Bacillus subtilis gcvT (Aminomethyltransferase) [P54378]

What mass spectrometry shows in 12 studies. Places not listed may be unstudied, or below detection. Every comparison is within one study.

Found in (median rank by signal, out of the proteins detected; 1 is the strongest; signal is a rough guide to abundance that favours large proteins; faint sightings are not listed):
pellicle biofilm	rank 360 of 2500 (1 study)
spores	rank 320 of 1500 (2 studies, 310 to 320)
spores and germinating cells	rank 460 of 1500 (1 study)
cultured cells	rank 730 of 1700 (8 studies, middle half 480 to 870)

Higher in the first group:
Bacillus subtilis PY79 wild-type cells | 3% ethanol (60 min) vs untreated | 5.6× (n=3)
Bacillus subtilis PY79 cells with clean deletion of rsbRA-rsbS and all other stressosome components | 3% ethanol (60 min) vs untreated, in stressosome deletion strain | 2.6× (n=3)
Bacillus subtilis PY79 cells with stop codons in rsbRA and rsbS and deletion of other stressosome components | 3% ethanol (60 min) vs untreated, in rsbRA/rsbS stop-codon strain | 2.8× (n=3)
Bacillus subtilis cultures grown in LB medium at 37 °C | 60 min at 54 °C vs before heat shock, wild type | 2.6× (n=3)
Bacillus subtilis cultures grown in LB medium at 37 °C | ymcA deletion vs wild type, before heat shock | 2.8× (n=3)
Bacillus subtilis 168 cells grown in LB | transition phase vs late exponential phase, wild type | 4.2× (n=4)
Bacillus subtilis 168 cells grown in LB | transition phase vs late exponential phase, ymcA deletion | 5× (n=4)
Bacillus subtilis 168 cells grown in LB | transition phase vs late exponential phase, (p)ppGpp0 mutant | 2.8× (n=4)
Bacillus subtilis 168 cells grown in LB | transition phase vs late exponential phase, (p)ppGpp0 ymcA double mutant | 1.6× (n=4)

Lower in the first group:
Bacillus subtilis 168 cells grown in LB | ymcA deletion vs wild type, late exponential phase | 1.7× (n=4)
Bacillus subtilis 168 cells grown in LB | ymcA deletion vs (p)ppGpp0 parent, late exponential phase | 1.5× (n=4)